# Vps4a (Vacuolar protein sorting-associated protein 4A), Mus musculus [Q8VEJ9]

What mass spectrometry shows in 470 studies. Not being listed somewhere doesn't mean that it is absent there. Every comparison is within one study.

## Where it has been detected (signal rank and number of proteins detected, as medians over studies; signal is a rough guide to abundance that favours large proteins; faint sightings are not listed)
Purkinje cells | no. 130 of 2600 (1 study)
mini-oocytes | no. 300 of 6000 (1 study)
late 2-cell embryo | no. 320 of 5200 (2 studies, 300 to 340)
late 1-cell embryo | no. 340 of 5200 (2 studies, 330 to 340)
MII oocytes | no. 380 of 5200 (3 studies, 300 to 990)
cortical GFP-negative cells | no. 520 of 3200 (1 study)
full-grown oocytes | no. 580 of 3200 (2 studies, 280 to 870)
intestinal crypts | no. 770 of 4100 (1 study)
germinal vesicle oocytes | no. 740 of 3800 (2 studies, 420 to 1100)
osteoclasts | no. 710 of 3400 (1 study)
4-cell embryo | no. 750 of 3600 (2 studies, 350 to 1200)
midbrain | no. 920 of 5100 (1 study)
oocytes | no. 680 of 2500 (6 studies, 350 to 2000)
quadriceps muscle | no. 990 of 4700 (2 studies, 180 to 1800)
morula | no. 860 of 3300 (3 studies, 420 to 1400)
kidney glomerulus | no. 1500 of 8800 (1 study)
lung adenocarcinoma cells | no. 1200 of 5500 (1 study)
muscle-tendon junction | no. 960 of 3400 (1 study)
round spermatids | no. 1300 of 6100 (2 studies, 1300 to 1400)
embryonic cerebral cortex | no. 1400 of 6200 (2 studies, 1200 to 1500)
muscle | no. 1000 of 3500 (2 studies, 1000 to 1100)
mast cells | no. 1500 of 6600 (1 study)
hippocampal neurons | no. 1500 of 7300 (2 studies, 1400 to 1600)
naive CD4+ T cells | no. 1200 of 4200 (2 studies, 750 to 1700)
hematopoietic progenitor cells | no. 1600 of 6600 (1 study)
8-cell embryo | no. 970 of 2400 (3 studies, 360 to 1200)
dentate gyrus | no. 1200 of 3800 (2 studies)
spermatocytes | no. 1700 of 7000 (1 study)
tendon | no. 1300 of 3600 (1 study)
cultured microglia | no. 1800 of 7000 (1 study)
ventral tegmental area | no. 1200 of 3200 (1 study)
prefrontal cortex | no. 1600 of 5600 (4 studies, 870 to 2100)
frontal cortex | no. 1600 of 5400 (2 studies, 1200 to 2000)
hippocampal graft (Homo sapiens with Mus musculus) | no. 1900 of 7600 (1 study)
sciatic nerve | no. 1800 of 6400 (3 studies, 1000 to 2100)
intestine | no. 2000 of 7800 (2 studies, 1400 to 2600)
subcutaneous adipose tissue | no. 1800 of 6200 (2 studies, 1600 to 2000)
cortical neurons | no. 1700 of 5500 (7 studies, 1100 to 2600)
reticulocytes | no. 1000 of 2000 (1 study)
2-cell embryo | no. 1100 of 2200 (1 study)
visceral adipose tissue | no. 1800 of 6300 (2 studies, 1800 to 1900)
retina | no. 1500 of 4500 (9 studies, middle half 1400 to 1800)
liver sinusoidal endothelial cells | no. 1900 of 6500 (1 study)
1-cell embryo | no. 1200 of 2500 (1 study)
right atrium | no. 1700 of 5500 (2 studies, 1100 to 2300)
brainstem | no. 1700 of 5000 (2 studies, 1600 to 1800)
hypothalamus | no. 1900 of 6200 (6 studies, 550 to 4000)
cerebral cortex | no. 1800 of 5600 (12 studies, middle half 1400 to 2000)
cultured hippocampal neurons | no. 1600 of 4400 (1 study)
primary neurons | no. 2300 of 9200 (1 study)
thoracic aorta | no. 2200 of 7900 (1 study)
cortex | no. 1900 of 5400 (2 studies, 1700 to 2000)
tibialis anterior muscle | no. 1200 of 2400 (2 studies, 920 to 1600)
cerebellum | no. 2000 of 6000 (7 studies, 1600 to 2300)
brain | no. 1900 of 5400 (37 studies, middle half 1500 to 2200)
glomerulus | no. 2000 of 6300 (3 studies, 1300 to 3300)
left ventricle | no. 1800 of 4800 (5 studies, 1100 to 2200)
striatum | no. 1900 of 5400 (8 studies, middle half 1200 to 2000)
neural retina | no. 2100 of 6200 (2 studies, 1700 to 2400)
Hepa 1-6 cells | no. 2300 of 7800 (1 study)
thalamus | no. 2500 of 8800 (1 study)
heart left ventricle | no. 1900 of 5000 (3 studies, 1500 to 1900)
pluripotent stem cells | no. 2200 of 7000 (1 study)
olfactory bulb | no. 1900 of 5200 (2 studies, 1800 to 2100)
metaphase II oocytes | no. 1100 of 1600 (1 study)
hippocampus | no. 1900 of 4800 (33 studies, middle half 1500 to 2200)
back skin | no. 1600 of 3600 (1 study)
hippocampal CA pyramidal cell layer | no. 1600 of 3800 (1 study)
left atrium | no. 2000 of 5300 (2 studies, 1300 to 2600)
pelvis | no. 2100 of 6100 (1 study)
pancreas | no. 2300 of 7400 (2 studies, 2300 to 2400)
neocortex | no. 1900 of 5100 (1 study)
oocytes and preimplantation embryos | no. 1400 of 2600 (1 study)
podocytes | no. 2400 of 7400 (1 study)
Th17 cells | no. 2100 of 6000 (1 study)
spinal cord | no. 1600 of 3300 (5 studies, 1200 to 2100)
skeletal muscle | no. 1700 of 3800 (9 studies, middle half 1600 to 1800)
immortalized bone marrow-derived macrophages | no. 1800 of 4400 (5 studies, 1400 to 2500)
lens fiber cells | no. 1300 of 2300 (1 study)
blood myeloid cells | no. 2200 of 6000 (1 study)
gastrocnemius muscle | no. 1800 of 4100 (3 studies, 790 to 2200)
glomeruli | no. 2800 of 9700 (1 study)
blastocyst | no. 1900 of 4400 (3 studies, 730 to 2500)
marginal zone B cells | no. 2000 of 4900 (1 study)
splenic marginal zone B cells | no. 2000 of 4900 (1 study)
femur | no. 2200 of 6200 (1 study)
corpus callosum | no. 2000 of 5100 (2 studies, 1400 to 2700)
inhibitory forebrain neurons | no. 1700 of 3800 (1 study)
forearm bone | no. 2300 of 6400 (1 study)
dentate gyrus granule cell layer | no. 1700 of 3700 (1 study)
MIN6 cells | no. 2600 of 8300 (1 study)
right ventricle | no. 2000 of 4900 (3 studies, 1300 to 2000)
cortico-hippocampal neurons | no. 1800 of 3800 (1 study)
embryo head | no. 2400 of 7400 (1 study)
adipose tissue | no. 2300 of 6500 (1 study)
soleus muscle | no. 2000 of 4900 (4 studies, 1100 to 2900)
thymus | no. 2600 of 7900 (2 studies, 2100 to 3000)
bone marrow monocytes | no. 1900 of 4100 (1 study)
MutuDC cells | no. 2400 of 6400 (1 study)
pancreatic islets | no. 2500 of 7200 (4 studies, 1400 to 3400)
lung fibroblasts | no. 2500 of 7100 (1 study)
heart | no. 2000 of 4400 (21 studies, middle half 1600 to 2600)
hepatoma cells | no. 2800 of 8600 (1 study)
cardiomyocytes | no. 2300 of 5800 (2 studies, 2000 to 2500)
epididymal white adipose tissue | no. 2500 of 6700 (2 studies, 2200 to 2800)
colon | no. 2600 of 7500 (5 studies, 940 to 5200)
testis | no. 2400 of 5900 (7 studies, 1100 to 2700)
brown adipose tissue | no. 2200 of 5300 (6 studies, 1000 to 3000)
activated B cells | no. 2700 of 7800 (2 studies, 2300 to 3100)
colon epithelium (Mus musculus with Citrobacter rodentium) | no. 2400 of 6300 (1 study)
gonadal white adipocytes | no. 2700 of 7600 (1 study)
renal proximal tubule cells | no. 1400 of 2000 (1 study)
bone marrow-derived macrophages | no. 2500 of 6200 (7 studies, 1500 to 4100)
aorta | no. 2100 of 4600 (2 studies, 1600 to 2700)
astrocytes | no. 2500 of 6200 (1 study)
kidney | no. 2500 of 5900 (16 studies, middle half 2000 to 3100)
pancreatic cancer organoids | no. 2300 of 5100 (1 study)
CD8+ T cells | no. 2700 of 6700 (11 studies, middle half 2300 to 3700)
lymph node T cells | no. 2700 of 7000 (1 study)
stomach | no. 2900 of 7700 (3 studies, 2500 to 4100)
neuroblastoma tumor | no. 3000 of 8200 (2 studies, 2500 to 3500)
brain endothelial cells | no. 2600 of 6400 (2 studies, 1800 to 3500)
lung | no. 2600 of 6300 (14 studies, middle half 2100 to 3400)
spleen | no. 2900 of 7800 (8 studies, middle half 2500 to 3500)
spleen T cells | no. 1900 of 3300 (1 study)
cardiac outflow tract | no. 2700 of 6200 (1 study)
Hoxb8-derived macrophages | no. 2400 of 5100 (2 studies, 2000 to 2900)
splenic red pulp macrophages | no. 2700 of 6400 (1 study)
subcutaneous white adipose tissue | no. 2700 of 6100 (3 studies, 2100 to 3600)
BMA3.1A7 cells | no. 2600 of 5500 (1 study)
RAW264.7 cells | no. 2600 of 5700 (2 studies, 2200 to 3000)
macrophages | no. 2600 of 5500 (2 studies)
colon epithelial cells | no. 2900 of 6800 (3 studies, 2800 to 4200)
diaphragm | no. 2700 of 6100 (1 study)
natural killer cells | no. 2400 of 4600 (2 studies, 1900 to 2800)
CGR8 cells | no. 2700 of 6000 (1 study)
cortical astrocytes | no. 2900 of 6500 (1 study)
NIH-3T3 cells | no. 2900 of 6800 (2 studies)
activated CD4+ T cells | no. 2400 of 4600 (2 studies, 2100 to 2800)
muscle stem cells | no. 2800 of 5900 (2 studies, 2200 to 3300)
AML12 cells | no. 2700 of 5600 (2 studies, 2400 to 3000)
spinal cord stem cell cultures | no. 2500 of 4900 (1 study)
liver endothelial cells | no. 2300 of 4100 (1 study)
BV-2 cells | no. 3100 of 7100 (2 studies, 2200 to 4000)
jejunum | no. 3100 of 6700 (2 studies, 2400 to 3700)
pericytes | no. 2600 of 5000 (1 study)
intestinal epithelial cells | no. 3200 of 7300 (1 study)
nucleus accumbens | no. 2700 of 5400 (1 study)
cortical neurons (Mus musculus with West Nile virus) | no. 2600 of 4800 (1 study)
sublingual gland | no. 2300 of 3900 (1 study)
E0771 cells | no. 2900 of 6000 (1 study)
embryonic fibroblasts | no. 3000 of 6400 (19 studies, middle half 2100 to 3600)
J774A.1 cells | no. 2900 of 5900 (1 study)
forebrain excitatory neurons | no. 2600 of 4700 (1 study)
LM3 cells | no. 2900 of 5800 (1 study)
blood progenitor cells | no. 3500 of 8300 (1 study)
blood basophils | no. 2300 of 3700 (1 study)
calvaria | no. 2600 of 4600 (1 study)
ovary | no. 3200 of 6900 (2 studies)
IMG microglial cells | no. 3400 of 7700 (2 studies, 3000 to 3800)
submandibular gland | no. 2400 of 3900 (1 study)
pancreatic epithelial cells | no. 2900 of 5400 (1 study)
immortalized macrophages | no. 2700 of 4900 (1 study)
gastric epithelial cells | no. 2600 of 4400 (1 study)
NSC-34 cells | no. 3100 of 6300 (1 study)
tenocytes | no. 3100 of 6200 (1 study)
γδT17 cells | no. 3100 of 6100 (1 study)
kidney tubules | no. 3100 of 6100 (2 studies, 3000 to 3200)
lung neutrophils | no. 2500 of 4000 (2 studies, 2200 to 2900)
fibroblasts | no. 3200 of 6400 (2 studies, 3000 to 3400)
B cells | no. 3300 of 6800 (2 studies, 2700 to 3900)
Th2 cells | no. 3400 of 7200 (2 studies, 2900 to 3900)
T cells | no. 3400 of 6800 (2 studies, 3300 to 3400)
bone marrow neutrophils | no. 2600 of 4000 (3 studies, 1800 to 2800)
GT1-7 cells | no. 2500 of 3700 (1 study)
spermatogonia | no. 3500 of 7300 (1 study)
CD4+ T cells | no. 3500 of 7100 (7 studies, 2400 to 5000)
spleen B cells | no. 3200 of 5900 (2 studies, 3100 to 3200)
primary hepatocytes | no. 2900 of 4900 (2 studies, 2600 to 3200)
microglia | no. 3200 of 6000 (7 studies, 2400 to 5000)
alveolar type 2 cells | no. 2600 of 3700 (1 study)
Neuro-2a cells | no. 3700 of 7200 (2 studies, 2800 to 4600)
liver | no. 3300 of 5700 (41 studies, middle half 2500 to 3600)
N9 microglia | no. 3400 of 6300 (1 study)
C2C12 cells | no. 3400 of 6100 (2 studies, 3300 to 3500)
embryonic stem cells | no. 3200 of 5300 (14 studies, middle half 2600 to 3400)
C2C12 myotubes | no. 3200 of 5300 (2 studies, 2000 to 4300)
forebrain | no. 3800 of 7600 (1 study)
preosteoclasts | no. 3300 of 5600 (1 study)
somites | no. 3800 of 7500 (1 study)
B16-F10 cells | no. 3800 of 7400 (1 study)
peritoneal macrophages | no. 3700 of 6800 (1 study)
naive CD8+ T cells | no. 3100 of 4700 (2 studies, 2700 to 3500)
bone marrow pro/pre-B cells | no. 2900 of 4200 (1 study)
gonadal adipose tissue | no. 3600 of 6400 (1 study)
bone marrow | no. 3900 of 7600 (2 studies, 3500 to 4300)
large intestine | no. 3800 of 7300 (1 study)
small cell lung cancer cells | no. 3400 of 5700 (1 study)
activated splenocytes | no. 3300 of 5000 (1 study)
Ba/F3 cells | no. 3500 of 5700 (1 study)
anterior presomitic mesoderm | no. 4000 of 7500 (1 study)
posterior presomitic mesoderm | no. 4000 of 7400 (1 study)
calvarial osteoblasts | no. 3300 of 4800 (1 study)
ML-1 cells | no. 4000 of 7000 (1 study)
hepatocytes | no. 4200 of 7600 (3 studies, 2500 to 4700)
spinal cord macrophages | no. 4400 of 8400 (1 study)
mammary xenograft tumor (Homo sapiens with Mus musculus) | no. 4400 of 8100 (1 study)
spinal cord neural stem cells | no. 3600 of 5400 (1 study)
bEnd.3 cells | no. 3700 of 5600 (1 study)
pancreatic cancer cells | no. 4200 of 7100 (1 study)
AML cells | no. 3800 of 5600 (1 study)
cytotoxic T cells | no. 4200 of 6700 (4 studies, 3400 to 4400)
small intestine | no. 4000 of 6000 (2 studies, 3400 to 4500)
mIMCD3 cells | no. 3800 of 5400 (1 study)

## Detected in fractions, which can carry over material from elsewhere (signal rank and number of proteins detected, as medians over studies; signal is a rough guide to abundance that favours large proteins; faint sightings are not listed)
B16-F1R2 cells, extracellular vesicles | no. 300 of 1500 (1 study)
B16-F10 cells, extracellular vesicles | no. 320 of 1400 (2 studies)
cytotoxic T cells, extracellular vesicles | no. 390 of 1500 (1 study)
brain and spinal cord, myelin | no. 880 of 4400 (1 study)
dermal microvascular endothelial cells, extracellular vesicles | no. 860 of 3300 (1 study)
kidney, nuclear extract | no. 1400 of 7200 (1 study)
T-cell blasts, exosomes | no. 890 of 3100 (1 study)
hippocampus, synaptosomes | no. 1200 of 5000 (1 study)
E0771 LM2 cells, plasma membrane | no. 950 of 3300 (1 study)
cerebral cortex, synaptoneurosomes | no. 1800 of 8600 (1 study)
bone marrow, cytoplasm | no. 1600 of 7300 (1 study)
lung, nuclear extract | no. 1700 of 7400 (1 study)
cerebral cortex, cytosol | no. 2000 of 8200 (1 study)
hippocampus, cytosol | no. 2000 of 7800 (1 study)
brain microvessels, microvascular fragments | no. 2400 of 9100 (1 study)

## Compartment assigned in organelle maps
cytoplasm | liver

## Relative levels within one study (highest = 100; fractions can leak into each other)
left ventricle 100, right ventricle 78, right atrium 57, left atrium 47
4-cell embryo 100, late 2-cell embryo 97, 8-cell embryo 94, late 1-cell embryo 94, down to blastocyst 48
cultured microglia 100, BV-2 cells 70, microglia 49
brain 100, skeletal muscle 80, small intestine 66, kidney 64, down to liver 34
sciatic nerve 100, dorsal spinal cord 70, dorsal root ganglion 59, paw skin 43
fractions of neural stem cells: cytosol 100, whole 69, nucleus 17
fractions of 4T1 cells: small extracellular vesicles 100, blebbisomes 29, large extracellular vesicles 25, motile vesicles 19, down to 2800 g pellet 12

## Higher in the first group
differentiated enterocyte-like state (Wnt inhibition with IWP-2) vs crypt-like state (Wnt stimulation with CHIR99021) — mini-gut organoids grown from mouse Lgr5+ intestinal stem cells in Matrigel — 2× (n=3)
differentiated (Wnt inhibition, IWP-2) vs crypt-like (Wnt stimulation, CHIR99021) — mini-gut organoids grown in Matrigel from mouse Lgr5+ intestinal stem cells — 1.9× (n=3)
E15.5 vs E14 — neocortex lysate of CD-1 mice — 1.5× (n=3)
postnatal day 15 vs day 10 — oocytes isolated from mouse ovaries — 1.6× (n=6)

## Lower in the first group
anti-CD40 (40 h) vs naive — B cells purified from lymph nodes of adult C57BL/6 mice — 1.7× (n=3)
anti-CD40 + IL-4 (40 h) vs naive — B cells purified from lymph nodes of adult C57BL/6 mice — 1.8× (n=3)
anti-IgM (40 h) vs naive — B cells purified from lymph nodes of adult C57BL/6 mice — 2.1× (n=3)
anti-IgM + anti-CD40 (40 h) vs naive — B cells purified from lymph nodes of adult C57BL/6 mice — 2.3× (n=3); this study has 2 more such comparisons
blastocyst vs full-grown oocyte — blastocysts from C57BL/6J female x PWK/PhJ male mice, cultured in vitro from 8-cell embryos vs full-grown oocytes of C57BL/6J female mice — 4.4× (n=2)
wild-type C. rodentium-attached cells (6 dpi) vs uninfected — EpCAM+ colonic epithelial cells sorted from distal colon of C57BL/6 mice — 2× (n=3)
CRM12 C. rodentium-attached cells (6 dpi) vs uninfected — EpCAM+ colonic epithelial cells sorted from distal colon of C57BL/6 mice — 1.8× (n=3)
C. rodentium-attached vs non-attached cells, CRM12 infection at 6 dpi — EpCAM+ colonic epithelial cells sorted from distal colon of C57BL/6 mice — 1.4× (n=3)
CYLD-deficient vs wild-type, day 3 of reprogramming — mouse embryonic fibroblasts and early iPSC colonies during reprogramming with Yamanaka factors — 1.8× (n=3)
48 h of epiblast-like cell induction vs untreated — mouse embryonic stem cells (E14TG2a) differentiated towards epiblast-like cells — 1.5× (n=4)
liver-specific Lonp1 knockout vs wild type — liver of mice — 1.5× (n=3)
osmotic stress (sucrose 450 mosm/L, 24 h) vs control medium, both Bpgm knockdown — mouse embryonic fibroblast (MEF) cells — 1.6× (n=5)
24 h 2D culture of primary hepatocytes vs whole liver — primary hepatocytes isolated from liver of adult male C57BL/6NTac mice and 2D-cultured vs liver of adult male C57BL/6NTac mice — 2.1× (n=8)

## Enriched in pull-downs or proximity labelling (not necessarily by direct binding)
ATG7(2) pull-down vs empty vector pull-down — anti-FLAG pull-downs from Atg7 knockout mouse embryonic fibroblasts — 11× (n=3)
CHD1 antibody pull-down vs IgG control pull-down — anti-CHD1 pull-downs of crosslinked chromatin from mouse prostate adenocarcinoma epithelial cells vs anti-IgG pull-downs of crosslinked chromatin from mouse prostate adenocarcinoma epithelial cells — quantified only in CHD1 RIME (n=2)

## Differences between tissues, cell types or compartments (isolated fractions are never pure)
MoVes vs small EVs — extracellular vesicles from mouse 4T1 breast cancer cells — 4.6× lower (n=3)
brain capillary fraction vs whole brain lysate — Mus musculus — 2.2× lower (n=4)
isolated brain endothelial cells vs full brain tissue — Mus musculus — 1.8× lower (n=4)
kidney vs liver, ZT4 — Mus musculus nuclear extract — 2.2× higher (n=3)
kidney vs liver, ZT7 — Mus musculus nuclear extract — 2.9× higher (n=3)
left atrium vs left ventricle — heart tissue of mice — 2.1× lower (n=3)
liver vs brain — Mus musculus — 1.5× lower (n=2)
lung vs liver, ZT7 — Mus musculus nuclear extract — 1.7× higher (n=3)
nucleus vs whole cell input — mouse neural stem cells — 3.8× lower (n=4)
nucleus vs cytosol — mouse neural stem cells — 5.6× lower (n=4)
TIS vs parental cell lysate — Mus musculus T-cell blasts — 6.3× higher (n=3)
exosomes vs parental cell lysate — Mus musculus T-cell blasts — 28× higher (n=3)
TIS vs parental cell lysate — Mus musculus T-cell blasts — 7.3× higher (n=3)
exosomes vs parental cell lysate — Mus musculus T-cell blasts — 7.4× higher (n=3)

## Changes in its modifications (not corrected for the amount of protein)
S97 phosphorylation (Q8VEJ9): JAK2 V617F vs wild-type JAK2, both untreated — mouse Ba/F3 pro-B cells expressing JAK2 — 2.7× lower (n=4)
S97 phosphorylation (Q8VEJ9): EPO vs untreated, wild-type JAK2 — mouse Ba/F3 pro-B cells expressing JAK2 — 1.8× lower (n=4)
S97 phosphorylation (Q8VEJ9): Ybx1 shRNA knockdown vs non-targeting shRNA — mouse Ba/F3 pro-B cells expressing JAK2 V617F — 1.7× higher (n=4)